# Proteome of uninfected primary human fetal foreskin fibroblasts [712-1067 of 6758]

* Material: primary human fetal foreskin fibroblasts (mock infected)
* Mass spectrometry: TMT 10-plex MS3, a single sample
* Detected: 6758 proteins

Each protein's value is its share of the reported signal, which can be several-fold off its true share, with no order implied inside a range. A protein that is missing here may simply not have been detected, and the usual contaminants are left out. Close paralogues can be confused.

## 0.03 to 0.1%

| symbol | protein name |
| --- | --- |
| AIMP1 | Aminoacyl tRNA synthase complex-interacting multifunctional protein 1 |
| ANXA2 | Annexin A2 |
| APEX1 | DNA repair nuclease/redox regulator APEX1 |
| ATIC | Bifunctional purine biosynthesis protein ATIC |
| ATP5F1C | ATP synthase F(1) complex subunit gamma, mitochondrial |
| COPS4 | COP9 signalosome complex subunit 4 |
| EHD3 | EH domain-containing protein 3 |
| EIF3J | Eukaryotic translation initiation factor 3 subunit J |
| EIF4A1 | Eukaryotic initiation factor 4A-I |
| FAM114A1 | Protein NOXP20 |
| FDXR | NADPH:adrenodoxin oxidoreductase, mitochondrial |
| GBF1 | Golgi-specific brefeldin A-resistance guanine nucleotide exchange factor 1 |
| GCC2 | GRIP and coiled-coil domain-containing protein 2 |
| GNAI2 | Guanine nucleotide-binding protein G(i) subunit alpha-2 |
| GNAS | Guanine nucleotide-binding protein G(s) subunit alpha isoforms XLas |
| GNL3 | Guanine nucleotide-binding protein-like 3 |
| GOPC | Golgi-associated PDZ and coiled-coil motif-containing protein |
| GPD2 | Glycerol-3-phosphate dehydrogenase, mitochondrial |
| H6PD | GDH/6PGL endoplasmic bifunctional protein |
| HSPE1 | 10 kDa heat shock protein, mitochondrial |
| ITGA5 | Integrin alpha-5 |
| ITSN1 | Intersectin-1 |
| IVD | Isovaleryl-CoA dehydrogenase, mitochondrial |
| LPP | Lipoma-preferred partner |
| MARS1 | Methionine--tRNA ligase, cytoplasmic |
| MYO18A | Unconventional myosin-XVIIIa |
| NAT10 | RNA cytidine acetyltransferase |
| NBAS | NBAS subunit of NRZ tethering complex |
| NCKAP1 | Nck-associated protein 1 |
| NEMF | Ribosome quality control complex subunit NEMF |
| NIBAN1 | Protein Niban 1 |
| NNMT | Nicotinamide N-methyltransferase |
| NOP2 | 28S rRNA (cytosine(4447)-C(5))-methyltransferase |
| PABPC1 | Polyadenylate-binding protein 1 |
| PHB2 | Prohibitin-2 |
| PLOD3 | Multifunctional procollagen lysine hydroxylase and glycosyltransferase LH3 |
| PPA2 | Inorganic pyrophosphatase 2, mitochondrial |
| PRPF3 | U4/U6 small nuclear ribonucleoprotein Prp3 |
| PTPA | Serine/threonine-protein phosphatase 2A activator |
| PTPN1 | Tyrosine-protein phosphatase non-receptor type 1 |
| PUF60 | Poly(U)-binding-splicing factor PUF60 |
| RBM39 | RNA-binding protein 39 |
| RDX | Radixin |
| RPL19 | Large ribosomal subunit protein eL19 |
| RUVBL1 | RuvB-like 1 |
| SAE1 | SUMO-activating enzyme subunit 1 |
| SH3BGRL3 | SH3 domain-binding glutamic acid-rich-like protein 3 |
| SH3PXD2B | SH3 and PX domain-containing protein 2B |
| SPATS2L | SPATS2-like protein |
| SRP68 | Signal recognition particle subunit SRP68 |
| TPD52L2 | Tumor protein D54 |
| TRIOBP | TRIO and F-actin-binding protein |
| TXNDC5 | Thioredoxin domain-containing protein 5 |
| UBC | Polyubiquitin-C |
| UBR5 | E3 ubiquitin-protein ligase UBR5 |
| UTP20 | Small subunit processome component 20 homolog |
| WDR3 | WD repeat-containing protein 3 |
| YWHAZ | 14-3-3 protein zeta/delta |

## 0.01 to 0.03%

| symbol | protein name |
| --- | --- |
| ABCF1 | ATP-binding cassette sub-family F member 1 |
| ACAT1 | Acetyl-CoA acetyltransferase, mitochondrial |
| ACOT2 | Acyl-coenzyme A thioesterase 2, mitochondrial |
| AFG3L2 | Mitochondrial inner membrane m-AAA protease component AFG3L2 |
| AIFM1 | Apoptosis-inducing factor 1, mitochondrial |
| AKAP9 | A-kinase anchor protein 9 |
| ALDH1B1 | Aldehyde dehydrogenase X, mitochondrial |
| AMPD2 | AMP deaminase 2 |
| ANP32B | Acidic leucine-rich nuclear phosphoprotein 32 family member B |
| ANXA11 | Annexin A11 |
| AP1G1 | AP-1 complex subunit gamma-1 |
| AP3M1 | AP-3 complex subunit mu-1 |
| APMAP | Adipocyte plasma membrane-associated protein |
| APP | Amyloid-beta precursor protein |
| ARF1 | ADP-ribosylation factor 1 |
| ARHGAP1 | Rho GTPase-activating protein 1 |
| ARHGEF1 | Rho guanine nucleotide exchange factor 1 |
| ARHGEF2 | Rho guanine nucleotide exchange factor 2 |
| ARMT1 | Damage-control phosphatase ARMT1 |
| ARPC1A | Actin-related protein 2/3 complex subunit 1A |
| ASS1 | Argininosuccinate synthase |
| ATP12A | Potassium-transporting ATPase alpha chain 2 |
| ATP1A1 | Sodium/potassium-transporting ATPase subunit alpha-1 |
| ATP2B1 | Plasma membrane calcium-transporting ATPase 1 |
| ATP5PB | ATP synthase peripheral stalk subunit b, mitochondrial |
| ATRX | Transcriptional regulator ATRX |
| BANF1 | Barrier-to-autointegration factor |
| BRIX1 | Ribosome biogenesis protein BRX1 homolog |
| BZW2 | eIF5-mimic protein 1 |
| C11orf68 | UPF0696 protein C11orf68 |
| CAP2 | Adenylyl cyclase-associated protein 2 |
| CAPNS1 | Calpain small subunit 1 |
| CAPZB | F-actin-capping protein subunit beta |
| CC2D1B | Coiled-coil and C2 domain-containing protein 1B |
| CCAR1 | Cell division cycle and apoptosis regulator protein 1 |
| CCDC50 | Coiled-coil domain-containing protein 50 |
| CCN1 | CCN family member 1 |
| CDC42 | Cell division control protein 42 homolog |
| CDH11 | Cadherin-11 |
| CEBPZ | CCAAT/enhancer-binding protein zeta |
| CEMIP2 | Cell surface hyaluronidase CEMIP2 |
| CHD4 | Chromodomain-helicase-DNA-binding protein 4 |
| CHMP4B | Charged multivesicular body protein 4b |
| CNDP2 | Cytosolic non-specific dipeptidase |
| COL3A1 | Collagen alpha-1(III) chain |
| COPG2 | Coatomer subunit gamma-2 |
| CORO1B | Coronin-1B |
| COTL1 | Coactosin-like protein |
| CPD | Carboxypeptidase D |
| CSRP1 | Cysteine and glycine-rich protein 1 |
| CTR9 | RNA polymerase-associated protein CTR9 homolog |
| CTSC | Dipeptidyl peptidase 1 |
| CUL5 | Cullin-5 |
| CYB5R3 | NADH-cytochrome b5 reductase 3 |
| CYCS | Cytochrome c |
| DCTN2 | Dynactin subunit 2 |
| DCTN3 | Dynactin subunit 3 |
| DDX18 | ATP-dependent RNA helicase DDX18 |
| DDX19B | ATP-dependent RNA helicase DDX19B |
| DDX23 | Probable ATP-dependent RNA helicase DDX23 |
| DDX24 | ATP-dependent RNA helicase DDX24 |
| DDX46 | Probable ATP-dependent RNA helicase DDX46 |
| DDX6 | Probable ATP-dependent RNA helicase DDX6 |
| DHX37 | Probable ATP-dependent RNA helicase DHX37 |
| DIAPH1 | Protein diaphanous homolog 1 |
| DLST | Dihydrolipoyllysine-residue succinyltransferase component of 2-oxoglutarate dehydrogenase complex, mitochondrial |
| DNAJA1 | DnaJ homolog subfamily A member 1 |
| DNAJA2 | DnaJ homolog subfamily A member 2 |
| DNM3 | Dynamin-3 |
| DNMBP | Dynamin-binding protein |
| DOCK5 | Dedicator of cytokinesis protein 5 |
| DPP3 | Dipeptidyl peptidase 3 |
| ECE1 | Endothelin-converting enzyme 1 |
| ECH1 | Delta(3,5)-Delta(2,4)-dienoyl-CoA isomerase, mitochondrial |
| ECHS1 | Enoyl-CoA hydratase, mitochondrial |
| EIF2A | Eukaryotic translation initiation factor 2A |
| EIF3E | Eukaryotic translation initiation factor 3 subunit E |
| EIF3G | Eukaryotic translation initiation factor 3 subunit G |
| ENAH | Protein enabled homolog |
| EPS15 | Epidermal growth factor receptor substrate 15 |
| ERC1 | ELKS/Rab6-interacting/CAST family member 1 |
| ERLIN1 | Erlin-1 |
| ERLIN2 | Erlin-2 |
| ESD | S-formylglutathione hydrolase |
| ESYT1 | Extended synaptotagmin-1 |
| ETFB | Electron transfer flavoprotein subunit beta |
| EXOC2 | Exocyst complex component 2 |
| EXOC5 | Exocyst complex component 5 |
| EXOSC10 | Exosome complex component 10 |
| FADS2 | Acyl-CoA 6-desaturase |
| FLOT2 | Flotillin-2 |
| FNDC3B | Fibronectin type III domain-containing protein 3B |
| FSTL1 | Follistatin-related protein 1 |
| FTSJ3 | pre-rRNA 2'-O-ribose RNA methyltransferase FTSJ3 |
| FUCA1 | Tissue alpha-L-fucosidase |
| FXR1 | RNA-binding protein FXR1 |
| GBA1 | Lysosomal acid glucosylceramidase |
| GBP1 | Guanylate-binding protein 1 |
| GK | Glycerol kinase |
| GLS | Glutaminase kidney isoform, mitochondrial |
| GNPDA1 | Glucosamine-6-phosphate deaminase 1 |
| HBS1L | HBS1-like protein |
| HCFC1 | Host cell factor 1 |
| HDGFL2 | Hepatoma-derived growth factor-related protein 2 |
| HIP1 | Huntingtin-interacting protein 1 |
| HK2 | Hexokinase-2 |
| HLA-A | HLA class I histocompatibility antigen, A alpha chain |
| HMGA2 | High mobility group protein HMGI-C |
| IDH1 | Isocitrate dehydrogenase [NADP] cytoplasmic |
| ILF2 | Interleukin enhancer-binding factor 2 |
| ITGA3 | Integrin alpha-3 |
| ITGA4 | Integrin alpha-4 |
| KDM3B | Lysine-specific demethylase 3B |
| KIF2A | Kinesin-like protein KIF2A |
| KIFBP | KIF-binding protein |
| KLC2 | Kinesin light chain 2 |
| LAP3 | Cytosol aminopeptidase |
| LETM1 | Mitochondrial proton/calcium exchanger protein |
| LMAN1 | Protein ERGIC-53 |
| LMCD1 | LIM and cysteine-rich domains protein 1 |
| LOXL2 | Lysyl oxidase homolog 2 |
| LRRC47 | Leucine-rich repeat-containing protein 47 |
| LRRC59 | Leucine-rich repeat-containing protein 59 |
| LRRFIP1 | Leucine-rich repeat flightless-interacting protein 1 |
| LUC7L2 | Putative RNA-binding protein Luc7-like 2 |
| LUZP1 | Leucine zipper protein 1 |
| MAN2B1 | Lysosomal alpha-mannosidase |
| MAP1S | Microtubule-associated protein 1S |
| MAP2K2 | Dual specificity mitogen-activated protein kinase kinase 2 |
| MAPRE1 | Microtubule-associated protein RP/EB family member 1 |
| MDN1 | Midasin |
| MMP14 | Matrix metalloproteinase-14 |
| MOGS | Mannosyl-oligosaccharide glucosidase |
| MTA2 | Metastasis-associated protein MTA2 |
| MTDH | Protein LYRIC |
| MTOR | Serine/threonine-protein kinase mTOR |
| MYH11 | Myosin-11 |
| MYO1E | Unconventional myosin-Ie |
| NAA50 | N-alpha-acetyltransferase 50 |
| NACA | Nascent polypeptide-associated complex subunit alpha, muscle-specific form |
| NANS | N-acetylneuraminate-9-phosphate synthase |
| NAPG | Gamma-soluble NSF attachment protein |
| NDUFV3 | NADH dehydrogenase [ubiquinone] flavoprotein 3, mitochondrial |
| NID2 | Nidogen-2 |
| NIFK | MKI67 FHA domain-interacting nucleolar phosphoprotein |
| NOP14 | Nucleolar protein 14 |
| NOP58 | Nucleolar protein 58 |
| NRDC | Nardilysin |
| NUCB1 | Nucleobindin-1 |
| NUCB2 | Nucleobindin-2 |
| NUCKS1 | Nuclear ubiquitous casein and cyclin-dependent kinase substrate 1 |
| NUP107 | Nuclear pore complex protein Nup107 |
| NUP133 | Nuclear pore complex protein Nup133 |
| NUP214 | Nuclear pore complex protein Nup214 |
| OPTN | Optineurin |
| OSBPL3 | Oxysterol-binding protein-related protein 3 |
| P3H1 | Prolyl 3-hydroxylase 1 |
| PACSIN2 | Protein kinase C and casein kinase substrate in neurons protein 2 |
| PAPSS2 | Bifunctional 3'-phosphoadenosine 5'-phosphosulfate synthase 2 |
| PARN | Poly(A)-specific ribonuclease PARN |
| PC | Pyruvate carboxylase, mitochondrial |
| PCK2 | Phosphoenolpyruvate carboxykinase [GTP], mitochondrial |
| PCMT1 | Protein-L-isoaspartate(D-aspartate) O-methyltransferase |
| PDHA1 | Pyruvate dehydrogenase E1 component subunit alpha, somatic form, mitochondrial |
| PDHB | Pyruvate dehydrogenase E1 component subunit beta, mitochondrial |
| PDIA6 | Protein disulfide-isomerase A6 |
| PDS5A | Sister chromatid cohesion protein PDS5 homolog A |
| PES1 | Pescadillo homolog |
| PFKL | ATP-dependent 6-phosphofructokinase, liver type |
| PGM1 | Phosphoglucomutase-1 |
| PGM2 | Phosphopentomutase |
| PGM2L1 | Glucose 1,6-bisphosphate synthase |
| PGM3 | Phosphoacetylglucosamine mutase |
| PHB1 | Prohibitin 1 |
| PICALM | Phosphatidylinositol-binding clathrin assembly protein |
| PLAA | Phospholipase A-2-activating protein |
| PNN | Pinin |
| POFUT2 | GDP-fucose protein O-fucosyltransferase 2 |
| POGLUT3 | Protein O-glucosyltransferase 3 |
| POLR1A | DNA-directed RNA polymerase I subunit RPA1 |
| POLR2B | DNA-directed RNA polymerase II subunit RPB2 |
| PPA1 | Inorganic pyrophosphatase |
| PPP1R18 | Phostensin |
| PPP5C | Serine/threonine-protein phosphatase 5 |
| PRDX3 | Thioredoxin-dependent peroxide reductase, mitochondrial |
| PRDX4 | Peroxiredoxin-4 |
| PREP | Prolyl endopeptidase |
| PRMT1 | Protein arginine N-methyltransferase 1 |
| PRMT5 | Protein arginine N-methyltransferase 5 |
| PRP4K | Serine/threonine-protein kinase PRP4 homolog |
| PRPF19 | Pre-mRNA-processing factor 19 |
| PRPF31 | U4/U6 small nuclear ribonucleoprotein Prp31 |
| PRPF40A | Pre-mRNA-processing factor 40 homolog A |
| PRRC2A | Protein PRRC2A |
| PSMC6 | 26S proteasome regulatory subunit 10B |
| PSMD13 | 26S proteasome non-ATPase regulatory subunit 13 |
| PSMD14 | 26S proteasome non-ATPase regulatory subunit 14 |
| PSPC1 | Paraspeckle component 1 |
| PTPN11 | Tyrosine-protein phosphatase non-receptor type 11 |
| PUM1 | Pumilio homolog 1 |
| PUM3 | Pumilio homolog 3 |
| PURA | Transcriptional activator protein Pur-alpha |
| PWP2 | Periodic tryptophan protein 2 homolog |
| RAB11B | Ras-related protein Rab-11B |
| RAB14 | Ras-related protein Rab-14 |
| RAB1A | Ras-related protein Rab-1A |
| RAD23B | UV excision repair protein RAD23 homolog B |
| RBM12 | RNA-binding protein 12 |
| RBM14 | RNA-binding protein 14 |
| RBM25 | RNA-binding protein 25 |
| RCC2 | Protein RCC2 |
| RECK | Reversion-inducing cysteine-rich protein with Kazal motifs |
| RIPK1 | Receptor-interacting serine/threonine-protein kinase 1 |
| RND3 | Rho-related GTP-binding protein RhoE |
| RO60 | RNA-binding protein RO60 |
| RPL18 | Large ribosomal subunit protein eL18 |
| RPL26 | Large ribosomal subunit protein uL24 |
| RPL27 | Large ribosomal subunit protein eL27 |
| RPL27A | Large ribosomal subunit protein uL15 |
| RPL31 | Large ribosomal subunit protein eL31 |
| RPL37A | Large ribosomal subunit protein eL43 |
| RPS23 | Small ribosomal subunit protein uS12 |
| RPS4Y1 | Small ribosomal subunit protein eS4, Y isoform 1 |
| RPS7 | Small ribosomal subunit protein eS7 |
| RPS8 | Small ribosomal subunit protein eS8 |
| RRM1 | Ribonucleoside-diphosphate reductase large subunit |
| RTRAF | RNA transcription, translation and transport factor protein |
| RUVBL2 | RuvB-like 2 |
| SAMHD1 | Deoxynucleoside triphosphate triphosphohydrolase SAMHD1 |
| SART3 | Spliceosome associated factor 3, U4/U6 recycling protein |
| SBDS | Ribosome maturation protein SBDS |
| SDHA | Succinate dehydrogenase [ubiquinone] flavoprotein subunit, mitochondrial |
| SEC24C | Protein transport protein Sec24C |
| SERPINE1 | Plasminogen activator inhibitor 1 |
| SERPINE2 | Glia-derived nexin |
| SF3A2 | Splicing factor 3A subunit 2 |
| SF3A3 | Splicing factor 3A subunit 3 |
| SKIC2 | Superkiller complex protein 2 |
| SLC25A1 | Tricarboxylate transport protein, mitochondrial |
| SMARCA5 | SWI/SNF-related matrix-associated actin-dependent regulator of chromatin subfamily A member 5 |
| SMARCC2 | SWI/SNF complex subunit SMARCC2 |
| SMC3 | Structural maintenance of chromosomes protein 3 |
| SMC4 | Structural maintenance of chromosomes protein 4 |
| SNRNP70 | U1 small nuclear ribonucleoprotein 70 kDa |
| SNRPA | U1 small nuclear ribonucleoprotein A |
| SNRPD2 | Small nuclear ribonucleoprotein Sm D2 |
| SNTB2 | Beta-2-syntrophin |
| SNX1 | Sorting nexin-1 |
| SNX6 | Sorting nexin-6 |
| SNX9 | Sorting nexin-9 |
| SOD1 | Superoxide dismutase [Cu-Zn] |
| SPECC1L | Cytospin-A |
| SRP72 | Signal recognition particle subunit SRP72 |
| SRRM2 | Serine/arginine repetitive matrix protein 2 |
| SRSF4 | Serine/arginine-rich splicing factor 4 |
| SSRP1 | FACT complex subunit SSRP1 |
| ST13P5 | Putative protein FAM10A5 |
| STAT6 | Signal transducer and activator of transcription 6 |
| STK10 | Serine/threonine-protein kinase 10 |
| SUB1 | Activated RNA polymerase II transcriptional coactivator p15 |
| SUCLG2 | Succinate--CoA ligase [GDP-forming] subunit beta, mitochondrial |
| SVIL | Supervillin |
| SYNE2 | Nesprin-2 |
| TAF15 | TATA-binding protein-associated factor 2N |
| TBC1D15 | TBC1 domain family member 15 |
| TGFB1I1 | Transforming growth factor beta-1-induced transcript 1 protein |
| THOP1 | Thimet oligopeptidase |
| TMED10 | Transmembrane emp24 domain-containing protein 10 |
| TMF1 | TATA element modulatory factor |
| TMTC3 | Protein O-mannosyl-transferase TMTC3 |
| TNPO1 | Transportin-1 |
| TOMM70 | Mitochondrial import receptor subunit TOM70 |
| TRIO | Triple functional domain protein |
| TRIP12 | E3 ubiquitin-protein ligase TRIP12 |
| TUBA4A | Tubulin alpha-4A chain |
| TUBB1 | Tubulin beta-1 chain |
| TXNRD1 | Thioredoxin reductase 1, cytoplasmic |
| U2SURP | U2 snRNP-associated SURP motif-containing protein |
| UBA2 | SUMO-activating enzyme subunit 2 |
| UBASH3B | Ubiquitin-associated and SH3 domain-containing protein B |
| UNC45A | Protein unc-45 homolog A |
| USP10 | Ubiquitin carboxyl-terminal hydrolase 10 |
| USP5 | Ubiquitin carboxyl-terminal hydrolase 5 |
| VDAC2 | Non-selective voltage-gated ion channel VDAC2 |
| VDAC3 | Non-selective voltage-gated ion channel VDAC3 |
| VPS11 | Vacuolar protein sorting-associated protein 11 homolog |
| VPS13C | Intermembrane lipid transfer protein VPS13C |
| VPS33A | Vacuolar protein sorting-associated protein 33A |
| VWA8 | von Willebrand factor A domain-containing protein 8 |
| WARS1 | Tryptophan--tRNA ligase, cytoplasmic |
| WASHC2A | WASH complex subunit 2A |
| WDR11 | WD repeat-containing protein 11 |
| WDR12 | Ribosome biogenesis protein WDR12 |
| WNK1 | Serine/threonine-protein kinase WNK1 |
| XPNPEP1 | Xaa-Pro aminopeptidase 1 |
| YKT6 | Synaptobrevin homolog YKT6 |
| ZC3H15 | Zinc finger CCCH domain-containing protein 15 |
| ZFR | Zinc finger RNA-binding protein |